== Rattus norvegicus Exd2 Exonuclease 3'-5' domain containing 2 ==

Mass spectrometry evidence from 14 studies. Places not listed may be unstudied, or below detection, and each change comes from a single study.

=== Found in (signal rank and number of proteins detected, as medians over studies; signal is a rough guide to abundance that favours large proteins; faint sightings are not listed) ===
- neurointermediate lobe of pituitary; #1900 of 7400 (2 studies, 1800 to 1900)
- cultured neuronal cells; #1800 of 6300 (1 study)
- frontal cortex; #2200 of 6700 (1 study)
- spinal cord; #2900 of 6900 (2 studies, 2700 to 3200)
- INS-1E cells; #3700 of 10000 (1 study)
- R28 cells; #2600 of 4200 (1 study)
- testis; #3200 of 5600 (1 study)
- bone marrow mesenchymal stromal cells; #3900 of 7300 (1 study)
- hippocampus; #4400 of 8500 (2 studies, 4300 to 4500)
- NR8383 cells; #4100 of 6000 (1 study)

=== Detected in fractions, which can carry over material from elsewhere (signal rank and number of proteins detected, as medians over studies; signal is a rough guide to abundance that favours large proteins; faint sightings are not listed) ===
- L6 myoblasts, membranes; #640 of 6200 (1 study)
- INS-1E cells, nucleus; #1600 of 9300 (1 study)
- INS-1E cells, membranes; #2300 of 9300 (1 study)

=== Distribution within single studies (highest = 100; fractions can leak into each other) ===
- fractions of INS-1E cells: nucleus 100, membranes 48, whole 23

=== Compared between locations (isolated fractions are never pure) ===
- membrane fraction vs total lysate, in Rattus norvegicus INS-1E cells: 1.6× higher (n=3)
- nucleus vs total lysate, in Rattus norvegicus INS-1E cells: 4.1× higher (n=3)